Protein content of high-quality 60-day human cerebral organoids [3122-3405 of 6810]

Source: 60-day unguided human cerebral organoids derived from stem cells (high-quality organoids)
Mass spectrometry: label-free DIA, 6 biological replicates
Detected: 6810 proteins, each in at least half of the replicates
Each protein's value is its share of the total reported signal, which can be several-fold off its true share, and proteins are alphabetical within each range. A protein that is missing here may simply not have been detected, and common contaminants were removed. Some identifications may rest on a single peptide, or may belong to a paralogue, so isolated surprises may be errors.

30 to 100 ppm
{"gene": "AACS", "accession": "Q86V21", "protein name": "Acetoacetyl-CoA synthetase"}
{"gene": "AASS", "accession": "Q9UDR5", "protein name": "Alpha-aminoadipic semialdehyde synthase, mitochondrial"}
{"gene": "ACAD11", "accession": "Q709F0", "protein name": "Acyl-CoA dehydrogenase family member 11"}
{"gene": "ACADSB", "accession": "P45954", "protein name": "Short/branched chain specific acyl-CoA dehydrogenase, mitochondrial"}
{"gene": "ACOX3", "accession": "O15254", "protein name": "Peroxisomal acyl-coenzyme A oxidase 3"}
{"gene": "ADAM10", "accession": "O14672", "protein name": "Disintegrin and metalloproteinase domain-containing protein 10"}
{"gene": "AKAP9", "accession": "Q99996", "protein name": "A-kinase anchor protein 9"}
{"gene": "ALG5", "accession": "Q9Y673", "protein name": "Dolichyl-phosphate beta-glucosyltransferase"}
{"gene": "ALOX15", "accession": "P16050", "protein name": "Polyunsaturated fatty acid lipoxygenase ALOX15"}
{"gene": "ANKRD17", "accession": "O75179", "protein name": "Ankyrin repeat domain-containing protein 17"}
{"gene": "ANKS1A", "accession": "Q92625", "protein name": "Ankyrin repeat and SAM domain-containing protein 1A"}
{"gene": "ANO10", "accession": "Q9NW15", "protein name": "Anoctamin-10"}
{"gene": "ANXA4", "accession": "P09525", "protein name": "Annexin A4"}
{"gene": "APBA2", "accession": "Q99767", "protein name": "Amyloid-beta A4 precursor protein-binding family A member 2"}
{"gene": "ARHGAP21", "accession": "Q5T5U3", "protein name": "Rho GTPase-activating protein 21"}
{"gene": "ARHGEF1", "accession": "Q92888", "protein name": "Rho guanine nucleotide exchange factor 1"}
{"gene": "ARHGEF18", "accession": "Q6ZSZ5", "protein name": "Rho guanine nucleotide exchange factor 18"}
{"gene": "ARIH2", "accession": "O95376", "protein name": "E3 ubiquitin-protein ligase ARIH2"}
{"gene": "ARL8B", "accession": "Q9NVJ2", "protein name": "ADP-ribosylation factor-like protein 8B"}
{"gene": "ARMC9", "accession": "Q7Z3E5", "protein name": "LisH domain-containing protein ARMC9"}
{"gene": "ASAP3", "accession": "Q8TDY4", "protein name": "Arf-GAP with SH3 domain, ANK repeat and PH domain-containing protein 3"}
{"gene": "ASL", "accession": "P04424", "protein name": "Argininosuccinate lyase"}
{"gene": "ATL1", "accession": "Q8WXF7", "protein name": "Atlastin-1"}
{"gene": "ATP1A2", "accession": "P50993", "protein name": "Sodium/potassium-transporting ATPase subunit alpha-2"}
{"gene": "ATP6V0C", "accession": "P27449", "protein name": "V-type proton ATPase 16 kDa proteolipid subunit c"}
{"gene": "B3GAT3", "accession": "O94766", "protein name": "Galactosylgalactosylxylosylprotein 3-beta-glucuronosyltransferase 3"}
{"gene": "BET1", "accession": "O15155", "protein name": "BET1 homolog"}
{"gene": "BPHL", "accession": "Q86WA6", "protein name": "Serine hydrolase BPHL"}
{"gene": "BRAF", "accession": "P15056", "protein name": "Serine/threonine-protein kinase B-raf"}
{"gene": "BRD7", "accession": "Q9NPI1", "protein name": "Bromodomain-containing protein 7"}
{"gene": "BRSK2", "accession": "Q8IWQ3", "protein name": "Serine/threonine-protein kinase BRSK2"}
{"gene": "CADM3", "accession": "Q8N126", "protein name": "Cell adhesion molecule 3"}
{"gene": "CAMSAP3", "accession": "Q9P1Y5", "protein name": "Calmodulin-regulated spectrin-associated protein 3"}
{"gene": "CBFB", "accession": "Q13951", "protein name": "Core-binding factor subunit beta"}
{"gene": "CBL", "accession": "P22681", "protein name": "E3 ubiquitin-protein ligase CBL"}
{"gene": "CBLN1", "accession": "P23435", "protein name": "Cerebellin-1"}
{"gene": "CBX2", "accession": "Q14781", "protein name": "Chromobox protein homolog 2"}
{"gene": "CCDC25", "accession": "Q86WR0", "protein name": "Coiled-coil domain-containing protein 25"}
{"gene": "CCDC93", "accession": "Q567U6", "protein name": "Coiled-coil domain-containing protein 93"}
{"gene": "CDC34", "accession": "P49427", "protein name": "Ubiquitin-conjugating enzyme E2 R1"}
{"gene": "CDH6", "accession": "P55285", "protein name": "Cadherin-6"}
{"gene": "CDK16", "accession": "Q00536", "protein name": "Cyclin-dependent kinase 16"}
{"gene": "CDKN2AIP", "accession": "Q9NXV6", "protein name": "CDKN2A-interacting protein"}
{"gene": "CHD8", "accession": "Q9HCK8", "protein name": "Chromodomain-helicase-DNA-binding protein 8"}
{"gene": "CHEK2", "accession": "O96017", "protein name": "Serine/threonine-protein kinase Chk2"}
{"gene": "CHERP", "accession": "Q8IWX8", "protein name": "Calcium homeostasis endoplasmic reticulum protein"}
{"gene": "CHKB", "accession": "Q9Y259", "protein name": "Choline/ethanolamine kinase"}
{"gene": "CHP1", "accession": "Q99653", "protein name": "Calcineurin B homologous protein 1"}
{"gene": "CLGN", "accession": "O14967", "protein name": "Calmegin"}
{"gene": "CLUAP1", "accession": "Q96AJ1", "protein name": "Clusterin-associated protein 1"}
{"gene": "CLUH", "accession": "O75153", "protein name": "Clustered mitochondria protein homolog"}
{"gene": "CNN2", "accession": "Q99439", "protein name": "Calponin-2"}
{"gene": "CNOT3", "accession": "O75175", "protein name": "CCR4-NOT transcription complex subunit 3"}
{"gene": "COG4", "accession": "Q9H9E3", "protein name": "Conserved oligomeric Golgi complex subunit 4"}
{"gene": "COG6", "accession": "Q9Y2V7", "protein name": "Conserved oligomeric Golgi complex subunit 6"}
{"gene": "COMMD4", "accession": "Q9H0A8", "protein name": "COMM domain-containing protein 4"}
{"gene": "CRACD", "accession": "Q6ZU35", "protein name": "Capping protein-inhibiting regulator of actin dynamics"}
{"gene": "CTTNBP2NL", "accession": "Q9P2B4", "protein name": "CTTNBP2 N-terminal-like protein"}
{"gene": "CXorf38", "accession": "Q8TB03", "protein name": "Uncharacterized protein CXorf38"}
{"gene": "CYB5A", "accession": "P00167", "protein name": "Cytochrome b5"}
{"gene": "CYRIA", "accession": "Q9H0Q0", "protein name": "CYFIP-related Rac1 interactor A"}
{"gene": "DCPS", "accession": "Q96C86", "protein name": "m7GpppX diphosphatase"}
{"gene": "DCTN6", "accession": "O00399", "protein name": "Dynactin subunit 6"}
{"gene": "DHPS", "accession": "P49366", "protein name": "Deoxyhypusine synthase"}
{"gene": "DIDO1", "accession": "Q9BTC0", "protein name": "Death-inducer obliterator 1"}
{"gene": "DIP2B", "accession": "Q9P265", "protein name": "Disco-interacting protein 2 homolog B"}
{"gene": "DLG1", "accession": "Q12959", "protein name": "Disks large homolog 1"}
{"gene": "DLG3", "accession": "Q92796", "protein name": "Disks large homolog 3"}
{"gene": "DLG5", "accession": "Q8TDM6", "protein name": "Disks large homolog 5"}
{"gene": "DNAJB6", "accession": "O75190", "protein name": "DnaJ homolog subfamily B member 6"}
{"gene": "DNAJC10", "accession": "Q8IXB1", "protein name": "DnaJ homolog subfamily C member 10"}
{"gene": "DPM3", "accession": "Q9P2X0", "protein name": "Dolichol-phosphate mannosyltransferase subunit 3"}
{"gene": "DTX3", "accession": "Q8N9I9", "protein name": "Probable E3 ubiquitin-protein ligase DTX3"}
{"gene": "DVL2", "accession": "O14641", "protein name": "Segment polarity protein dishevelled homolog DVL-2"}
{"gene": "DYNC2H1", "accession": "Q8NCM8", "protein name": "Cytoplasmic dynein 2 heavy chain 1"}
{"gene": "EFNB3", "accession": "Q15768", "protein name": "Ephrin-B3"}
{"gene": "ELOA", "accession": "Q14241", "protein name": "Elongin-A"}
{"gene": "EMG1", "accession": "Q92979", "protein name": "Ribosomal RNA small subunit methyltransferase NEP1"}
{"gene": "EPHA3", "accession": "P29320", "protein name": "Ephrin type-A receptor 3"}
{"gene": "EPHB3", "accession": "P54753", "protein name": "Ephrin type-B receptor 3"}
{"gene": "ERCC4", "accession": "Q92889", "protein name": "DNA repair endonuclease XPF"}
{"gene": "ERLEC1", "accession": "Q96DZ1", "protein name": "Endoplasmic reticulum lectin 1"}
{"gene": "EXOC1", "accession": "Q9NV70", "protein name": "Exocyst complex component 1"}
{"gene": "EXOC2", "accession": "Q96KP1", "protein name": "Exocyst complex component 2"}
{"gene": "EXOC6B", "accession": "Q9Y2D4", "protein name": "Exocyst complex component 6B"}
{"gene": "EXOC7", "accession": "Q9UPT5", "protein name": "Exocyst complex component 7"}
{"gene": "EXOSC1", "accession": "Q9Y3B2", "protein name": "Exosome complex component CSL4"}
{"gene": "EXOSC8", "accession": "Q96B26", "protein name": "Exosome complex component RRP43"}
{"gene": "FAM118B", "accession": "Q9BPY3", "protein name": "Protein FAM118B"}
{"gene": "FAM120B", "accession": "Q96EK7", "protein name": "Constitutive coactivator of peroxisome proliferator-activated receptor gamma"}
{"gene": "FAM234A", "accession": "Q9H0X4", "protein name": "Protein FAM234A"}
{"gene": "FAM50A", "accession": "Q14320", "protein name": "Protein FAM50A"}
{"gene": "FBN2", "accession": "P35556", "protein name": "Fibrillin-2"}
{"gene": "FKBP15", "accession": "Q5T1M5", "protein name": "FK506-binding protein 15"}
{"gene": "FNTB", "accession": "P49356", "protein name": "Protein farnesyltransferase subunit beta"}
{"gene": "FOXK1", "accession": "P85037", "protein name": "Forkhead box protein K1"}
{"gene": "FREM2", "accession": "Q5SZK8", "protein name": "FRAS1-related extracellular matrix protein 2"}
{"gene": "FRYL", "accession": "O94915", "protein name": "Protein furry homolog-like"}
{"gene": "FZD1", "accession": "Q9UP38", "protein name": "Frizzled-1"}
{"gene": "GALNT16", "accession": "Q8N428", "protein name": "Polypeptide N-acetylgalactosaminyltransferase 16"}
{"gene": "GATAD2B", "accession": "Q8WXI9", "protein name": "Transcriptional repressor p66-beta"}
{"gene": "GCLM", "accession": "P48507", "protein name": "Glutamate--cysteine ligase regulatory subunit"}
{"gene": "GEMIN5", "accession": "Q8TEQ6", "protein name": "Gem-associated protein 5"}
{"gene": "GID8", "accession": "Q9NWU2", "protein name": "Glucose-induced degradation protein 8 homolog"}
{"gene": "GINS1", "accession": "Q14691", "protein name": "DNA replication complex GINS protein PSF1"}
{"gene": "GINS3", "accession": "Q9BRX5", "protein name": "DNA replication complex GINS protein PSF3"}
{"gene": "GLUL", "accession": "P15104", "protein name": "Glutamine synthetase"}
{"gene": "GNL3", "accession": "Q9BVP2", "protein name": "Guanine nucleotide-binding protein-like 3"}
{"gene": "GOLGB1", "accession": "Q14789", "protein name": "Golgin subfamily B member 1"}
{"gene": "GPC1", "accession": "P35052", "protein name": "Glypican-1"}
{"gene": "GPC6", "accession": "Q9Y625", "protein name": "Glypican-6"}
{"gene": "GPR89A", "accession": "B7ZAQ6", "protein name": "Golgi pH regulator A"}
{"gene": "GTF2E2", "accession": "P29084", "protein name": "Transcription initiation factor IIE subunit beta"}
{"gene": "GTF3C3", "accession": "Q9Y5Q9", "protein name": "General transcription factor 3C polypeptide 3"}
{"gene": "H1-3", "accession": "P16402", "protein name": "Histone H1.3"}
{"gene": "HDAC1", "accession": "Q13547", "protein name": "Histone deacetylase 1"}
{"gene": "HMCES", "accession": "Q96FZ2", "protein name": "Abasic site processing protein HMCES"}
{"gene": "HSPA12A", "accession": "O43301", "protein name": "Heat shock 70 kDa protein 12A"}
{"gene": "HTT", "accession": "P42858", "protein name": "Huntingtin"}
{"gene": "HYPK", "accession": "Q9NX55", "protein name": "Huntingtin-interacting protein K"}
{"gene": "IFT81", "accession": "Q8WYA0", "protein name": "Intraflagellar transport protein 81 homolog"}
{"gene": "IGDCC3", "accession": "Q8IVU1", "protein name": "Immunoglobulin superfamily DCC subclass member 3"}
{"gene": "INF2", "accession": "Q27J81", "protein name": "Inverted formin-2"}
{"gene": "INPP4A", "accession": "Q96PE3", "protein name": "Inositol polyphosphate-4-phosphatase type I A"}
{"gene": "INTS13", "accession": "Q9NVM9", "protein name": "Integrator complex subunit 13"}
{"gene": "ITFG1", "accession": "Q8TB96", "protein name": "T-cell immunomodulatory protein"}
{"gene": "ITM2B", "accession": "Q9Y287", "protein name": "Integral membrane protein 2B"}
{"gene": "IVNS1ABP", "accession": "Q9Y6Y0", "protein name": "Influenza virus NS1A-binding protein"}
{"gene": "JMJD7", "accession": "P0C870", "protein name": "Bifunctional peptidase and (3S)-lysyl hydroxylase JMJD7"}
{"gene": "KLHDC8B", "accession": "Q8IXV7", "protein name": "Kelch domain-containing protein 8B"}
{"gene": "LAMC1", "accession": "P11047", "protein name": "Laminin subunit gamma-1"}
{"gene": "LARS2", "accession": "Q15031", "protein name": "Leucine--tRNA ligase, mitochondrial"}
{"gene": "LIMS1", "accession": "P48059", "protein name": "LIM and senescent cell antigen-like-containing domain protein 1"}
{"gene": "LIPA", "accession": "P38571", "protein name": "Lysosomal acid lipase/cholesteryl ester hydrolase"}
{"gene": "LRBA", "accession": "P50851", "protein name": "Lipopolysaccharide-responsive and beige-like anchor protein"}
{"gene": "M6PR", "accession": "P20645", "protein name": "Cation-dependent mannose-6-phosphate receptor"}
{"gene": "MARK1", "accession": "Q9P0L2", "protein name": "Serine/threonine-protein kinase MARK1"}
{"gene": "MBLAC2", "accession": "Q68D91", "protein name": "Acyl-coenzyme A thioesterase MBLAC2"}
{"gene": "MECP2", "accession": "P51608", "protein name": "Methyl-CpG-binding protein 2"}
{"gene": "MED25", "accession": "Q71SY5", "protein name": "Mediator of RNA polymerase II transcription subunit 25"}
{"gene": "METTL13", "accession": "Q8N6R0", "protein name": "eEF1A lysine and N-terminal methyltransferase"}
{"gene": "METTL14", "accession": "Q9HCE5", "protein name": "N(6)-adenosine-methyltransferase non-catalytic subunit METTL14"}
{"gene": "MGST1", "accession": "P10620", "protein name": "Microsomal glutathione S-transferase 1"}
{"gene": "MIA2", "accession": "Q96PC5", "protein name": "Melanoma inhibitory activity protein 2"}
{"gene": "MIF4GD", "accession": "A9UHW6", "protein name": "MIF4G domain-containing protein"}
{"gene": "MINDY3", "accession": "Q9H8M7", "protein name": "Ubiquitin carboxyl-terminal hydrolase MINDY-3"}
{"gene": "MINPP1", "accession": "Q9UNW1", "protein name": "Multiple inositol polyphosphate phosphatase 1"}
{"gene": "MIX23", "accession": "Q4VC31", "protein name": "Protein MIX23"}
{"gene": "MOV10", "accession": "Q9HCE1", "protein name": "Helicase MOV-10"}
{"gene": "MRPL20", "accession": "Q9BYC9", "protein name": "Large ribosomal subunit protein bL20m"}
{"gene": "MRPL22", "accession": "Q9NWU5", "protein name": "Large ribosomal subunit protein uL22m"}
{"gene": "MRPL46", "accession": "Q9H2W6", "protein name": "Large ribosomal subunit protein mL46"}
{"gene": "MRPL48", "accession": "Q96GC5", "protein name": "Large ribosomal subunit protein mL48"}
{"gene": "MRPL50", "accession": "Q8N5N7", "protein name": "Large ribosomal subunit protein mL50"}
{"gene": "MRPS35", "accession": "P82673", "protein name": "Small ribosomal subunit protein mS35"}
{"gene": "MTCL3", "accession": "Q5TF21", "protein name": "Microtubule cross-linking factor 3"}
{"gene": "MYH11", "accession": "P35749", "protein name": "Myosin-11"}
{"gene": "NAP1L5", "accession": "Q96NT1", "protein name": "Nucleosome assembly protein 1-like 5"}
{"gene": "NAPRT", "accession": "Q6XQN6", "protein name": "Nicotinate phosphoribosyltransferase"}
{"gene": "NAV1", "accession": "Q8NEY1", "protein name": "Neuron navigator 1"}
{"gene": "NDRG4", "accession": "Q9ULP0", "protein name": "Protein NDRG4"}
{"gene": "NDUFA6", "accession": "P56556", "protein name": "NADH dehydrogenase [ubiquinone] 1 alpha subcomplex subunit 6"}
{"gene": "NDUFA7", "accession": "O95182", "protein name": "NADH dehydrogenase [ubiquinone] 1 alpha subcomplex subunit 7"}
{"gene": "NECAB2", "accession": "Q7Z6G3", "protein name": "N-terminal EF-hand calcium-binding protein 2"}
{"gene": "NELL2", "accession": "Q99435", "protein name": "Protein kinase C-binding protein NELL2"}
{"gene": "NFATC2IP", "accession": "Q8NCF5", "protein name": "NFATC2-interacting protein"}
{"gene": "NIBAN2", "accession": "Q96TA1", "protein name": "Protein Niban 2"}
{"gene": "NLRP2", "accession": "Q9NX02", "protein name": "NACHT, LRR and PYD domains-containing protein 2"}
{"gene": "NME4", "accession": "O00746", "protein name": "Nucleoside diphosphate kinase, mitochondrial"}
{"gene": "NME7", "accession": "Q9Y5B8", "protein name": "Nucleoside diphosphate kinase homolog 7"}
{"gene": "NOL11", "accession": "Q9H8H0", "protein name": "Nucleolar protein 11"}
{"gene": "NOLC1", "accession": "Q14978", "protein name": "Nucleolar and coiled-body phosphoprotein 1"}
{"gene": "NPC1", "accession": "O15118", "protein name": "NPC intracellular cholesterol transporter 1"}
{"gene": "NTMT1", "accession": "Q9BV86", "protein name": "N-terminal Xaa-Pro-Lys N-methyltransferase 1"}
{"gene": "NUP188", "accession": "Q5SRE5", "protein name": "Nucleoporin NUP188"}
{"gene": "NUP85", "accession": "Q9BW27", "protein name": "Nuclear pore complex protein Nup85"}
{"gene": "P3H3", "accession": "Q8IVL6", "protein name": "Prolyl 3-hydroxylase 3"}
{"gene": "P4HTM", "accession": "Q9NXG6", "protein name": "Transmembrane prolyl 4-hydroxylase"}
{"gene": "PAIP2", "accession": "Q9BPZ3", "protein name": "Polyadenylate-binding protein-interacting protein 2"}
{"gene": "PATZ1", "accession": "Q9HBE1", "protein name": "POZ-, AT hook-, and zinc finger-containing protein 1"}
{"gene": "PC", "accession": "P11498", "protein name": "Pyruvate carboxylase, mitochondrial"}
{"gene": "PCM1", "accession": "Q15154", "protein name": "Pericentriolar material 1 protein"}
{"gene": "PDCD11", "accession": "Q14690", "protein name": "Protein RRP5 homolog"}
{"gene": "PEX5", "accession": "P50542", "protein name": "Peroxisomal targeting signal 1 receptor"}
{"gene": "PHKA2", "accession": "P46019", "protein name": "Phosphorylase b kinase regulatory subunit alpha, liver isoform"}
{"gene": "PHKB", "accession": "Q93100", "protein name": "Phosphorylase b kinase regulatory subunit beta"}
{"gene": "PITRM1", "accession": "Q5JRX3", "protein name": "Presequence protease, mitochondrial"}
{"gene": "PLEKHA1", "accession": "Q9HB21", "protein name": "Pleckstrin homology domain-containing family A member 1"}
{"gene": "PLEKHA6", "accession": "Q9Y2H5", "protein name": "Pleckstrin homology domain-containing family A member 6"}
{"gene": "PLRG1", "accession": "O43660", "protein name": "Pleiotropic regulator 1"}
{"gene": "PLXNB1", "accession": "O43157", "protein name": "Plexin-B1"}
{"gene": "POGLUT3", "accession": "Q7Z4H8", "protein name": "Protein O-glucosyltransferase 3"}
{"gene": "POLD2", "accession": "P49005", "protein name": "DNA polymerase delta subunit 2"}
{"gene": "POLR2G", "accession": "P62487", "protein name": "DNA-directed RNA polymerase II subunit RPB7"}
{"gene": "POLR2K", "accession": "P53803", "protein name": "DNA-directed RNA polymerases I, II, and III subunit RPABC4"}
{"gene": "PPIF", "accession": "P30405", "protein name": "Peptidyl-prolyl cis-trans isomerase F, mitochondrial"}
{"gene": "PPIL2", "accession": "Q13356", "protein name": "RING-type E3 ubiquitin-protein ligase PPIL2"}
{"gene": "PPM1H", "accession": "Q9ULR3", "protein name": "Protein phosphatase 1H"}
{"gene": "PPP1R12A", "accession": "O14974", "protein name": "Protein phosphatase 1 regulatory subunit 12A"}
{"gene": "PPP2R5B", "accession": "Q15173", "protein name": "Serine/threonine-protein phosphatase 2A 56 kDa regulatory subunit beta isoform"}
{"gene": "PPP2R5C", "accession": "Q13362", "protein name": "Serine/threonine-protein phosphatase 2A 56 kDa regulatory subunit gamma isoform"}
{"gene": "PPP6R2", "accession": "O75170", "protein name": "Serine/threonine-protein phosphatase 6 regulatory subunit 2"}
{"gene": "PREB", "accession": "Q9HCU5", "protein name": "Guanine nucleotide-exchange factor SEC12"}
{"gene": "PRKCB", "accession": "P05771", "protein name": "Protein kinase C beta type"}
{"gene": "PSME3IP1", "accession": "Q9GZU8", "protein name": "PSME3-interacting protein"}
{"gene": "PTN", "accession": "P21246", "protein name": "Pleiotrophin"}
{"gene": "PURA", "accession": "Q00577", "protein name": "Transcriptional activator protein Pur-alpha"}
{"gene": "PWP1", "accession": "Q13610", "protein name": "Periodic tryptophan protein 1 homolog"}
{"gene": "Q6ZSR9", "accession": "Q6ZSR9", "protein name": "Uncharacterized protein FLJ45252"}
{"gene": "QPCTL", "accession": "Q9NXS2", "protein name": "Glutaminyl-peptide cyclotransferase-like protein"}
{"gene": "RAB3GAP1", "accession": "Q15042", "protein name": "Rab3 GTPase-activating protein catalytic subunit"}
{"gene": "RABGGTA", "accession": "Q92696", "protein name": "Geranylgeranyl transferase type-2 subunit alpha"}
{"gene": "RBM27", "accession": "Q9P2N5", "protein name": "RNA-binding protein 27"}
{"gene": "RBM5", "accession": "P52756", "protein name": "RNA-binding protein 5"}
{"gene": "RCOR3", "accession": "Q9P2K3", "protein name": "REST corepressor 3"}
{"gene": "RELCH", "accession": "Q9P260", "protein name": "RAB11-binding protein RELCH"}
{"gene": "REPS2", "accession": "Q8NFH8", "protein name": "RalBP1-associated Eps domain-containing protein 2"}
{"gene": "RIMOC1", "accession": "A6NDU8", "protein name": "RAB7A-interacting MON1-CCZ1 complex subunit 1"}
{"gene": "RMND1", "accession": "Q9NWS8", "protein name": "Required for meiotic nuclear division protein 1 homolog"}
{"gene": "RNASEH2C", "accession": "Q8TDP1", "protein name": "Ribonuclease H2 subunit C"}
{"gene": "RRM2B", "accession": "Q7LG56", "protein name": "Ribonucleoside-diphosphate reductase subunit M2 B"}
{"gene": "SBF1", "accession": "O95248", "protein name": "Myotubularin-related protein 5"}
{"gene": "SCYL1", "accession": "Q96KG9", "protein name": "N-terminal kinase-like protein"}
{"gene": "SDK2", "accession": "Q58EX2", "protein name": "Protein sidekick-2"}
{"gene": "SELENON", "accession": "Q9NZV5", "protein name": "Selenoprotein N"}
{"gene": "SEPTIN6", "accession": "Q14141", "protein name": "Septin-6"}
{"gene": "SETD1A", "accession": "O15047", "protein name": "Histone-lysine N-methyltransferase SETD1A"}
{"gene": "SHMT1", "accession": "P34896", "protein name": "Serine hydroxymethyltransferase, cytosolic"}
{"gene": "SHROOM2", "accession": "Q13796", "protein name": "Protein Shroom2"}
{"gene": "SLC27A4", "accession": "Q6P1M0", "protein name": "Long-chain fatty acid transport protein 4"}
{"gene": "SLC39A6", "accession": "Q13433", "protein name": "Zinc transporter ZIP6"}
{"gene": "SLC39A7", "accession": "Q92504", "protein name": "Zinc transporter SLC39A7"}
{"gene": "SLC41A3", "accession": "Q96GZ6", "protein name": "Solute carrier family 41 member 3"}
{"gene": "SLC4A8", "accession": "Q2Y0W8", "protein name": "Electroneutral sodium bicarbonate exchanger 1"}
{"gene": "SMARCD3", "accession": "Q6STE5", "protein name": "SWI/SNF-related matrix-associated actin-dependent regulator of chromatin subfamily D member 3"}
{"gene": "SNRPA", "accession": "P09012", "protein name": "U1 small nuclear ribonucleoprotein A"}
{"gene": "SORBS2", "accession": "O94875", "protein name": "Sorbin and SH3 domain-containing protein 2"}
{"gene": "SOX5", "accession": "P35711", "protein name": "Transcription factor SOX-5"}
{"gene": "SPA17", "accession": "Q15506", "protein name": "Sperm surface protein Sp17"}
{"gene": "SPATS2L", "accession": "Q9NUQ6", "protein name": "SPATS2-like protein"}
{"gene": "STAT1", "accession": "P42224", "protein name": "Signal transducer and activator of transcription 1-alpha/beta"}
{"gene": "STAT3", "accession": "P40763", "protein name": "Signal transducer and activator of transcription 3"}
{"gene": "STK25", "accession": "O00506", "protein name": "Serine/threonine-protein kinase 25"}
{"gene": "STK39", "accession": "Q9UEW8", "protein name": "STE20/SPS1-related proline-alanine-rich protein kinase"}
{"gene": "STX1B", "accession": "P61266", "protein name": "Syntaxin-1B"}
{"gene": "SUFU", "accession": "Q9UMX1", "protein name": "Suppressor of fused homolog"}
{"gene": "SYNRG", "accession": "Q9UMZ2", "protein name": "Synergin gamma"}
{"gene": "TACO1", "accession": "Q9BSH4", "protein name": "Translational activator of cytochrome c oxidase 1"}
{"gene": "TDRKH", "accession": "Q9Y2W6", "protein name": "Tudor and KH domain-containing protein"}
{"gene": "TFCP2", "accession": "Q12800", "protein name": "Alpha-globin transcription factor CP2"}
{"gene": "THOC5", "accession": "Q13769", "protein name": "THO complex subunit 5"}
{"gene": "THUMPD3", "accession": "Q9BV44", "protein name": "tRNA (guanine(6)-N(2))-methyltransferase THUMP3"}
{"gene": "TIMM8A", "accession": "O60220", "protein name": "Mitochondrial import inner membrane translocase subunit Tim8 A"}
{"gene": "TMED3", "accession": "Q9Y3Q3", "protein name": "Transmembrane emp24 domain-containing protein 3"}
{"gene": "TMEM14C", "accession": "Q9P0S9", "protein name": "Transmembrane protein 14C"}
{"gene": "TMEM231", "accession": "Q9H6L2", "protein name": "Transmembrane protein 231"}
{"gene": "TMEM259", "accession": "Q4ZIN3", "protein name": "Membralin"}
{"gene": "TMEM70", "accession": "Q9BUB7", "protein name": "Transmembrane protein 70, mitochondrial"}
{"gene": "TMX2", "accession": "Q9Y320", "protein name": "Thioredoxin-related transmembrane protein 2"}
{"gene": "TNFRSF10B", "accession": "O14763", "protein name": "Tumor necrosis factor receptor superfamily member 10B"}
{"gene": "TOR1AIP1", "accession": "Q5JTV8", "protein name": "Torsin-1A-interacting protein 1"}
{"gene": "TP53I11", "accession": "O14683", "protein name": "Tumor protein p53-inducible protein 11"}
{"gene": "TPMT", "accession": "P51580", "protein name": "Thiopurine S-methyltransferase"}
{"gene": "TRIM25", "accession": "Q14258", "protein name": "E3 ubiquitin/ISG15 ligase TRIM25"}
{"gene": "TRIM26", "accession": "Q12899", "protein name": "Tripartite motif-containing protein 26"}
{"gene": "TRIO", "accession": "O75962", "protein name": "Triple functional domain protein"}
{"gene": "TRNT1", "accession": "Q96Q11", "protein name": "CCA tRNA nucleotidyltransferase 1, mitochondrial"}
{"gene": "TTC19", "accession": "Q6DKK2", "protein name": "Tetratricopeptide repeat protein 19, mitochondrial"}
{"gene": "TTC5", "accession": "Q8N0Z6", "protein name": "Tetratricopeptide repeat protein 5"}
{"gene": "UBE4A", "accession": "Q14139", "protein name": "Ubiquitin conjugation factor E4 A"}
{"gene": "UBP1", "accession": "Q9NZI7", "protein name": "Upstream-binding protein 1"}
{"gene": "USP34", "accession": "Q70CQ2", "protein name": "Ubiquitin carboxyl-terminal hydrolase 34"}
{"gene": "VASP", "accession": "P50552", "protein name": "Vasodilator-stimulated phosphoprotein"}
{"gene": "WASHC2A", "accession": "Q641Q2", "protein name": "WASH complex subunit 2A"}
{"gene": "WDFY1", "accession": "Q8IWB7", "protein name": "WD repeat and FYVE domain-containing protein 1"}
{"gene": "WDR47", "accession": "O94967", "protein name": "WD repeat-containing protein 47"}
{"gene": "WDR54", "accession": "Q9H977", "protein name": "WD repeat-containing protein 54"}
{"gene": "XPO5", "accession": "Q9HAV4", "protein name": "Exportin-5"}
{"gene": "YIPF5", "accession": "Q969M3", "protein name": "Protein YIPF5"}
{"gene": "YME1L1", "accession": "Q96TA2", "protein name": "ATP-dependent zinc metalloprotease YME1L1"}
{"gene": "ZC3H4", "accession": "Q9UPT8", "protein name": "Zinc finger CCCH domain-containing protein 4"}
{"gene": "ZKSCAN1", "accession": "P17029", "protein name": "Zinc finger protein with KRAB and SCAN domains 1"}
{"gene": "ZMYND8", "accession": "Q9ULU4", "protein name": "MYND-type zinc finger-containing chromatin reader ZMYND8"}
{"gene": "ZNF384", "accession": "Q8TF68", "protein name": "Zinc finger protein 384"}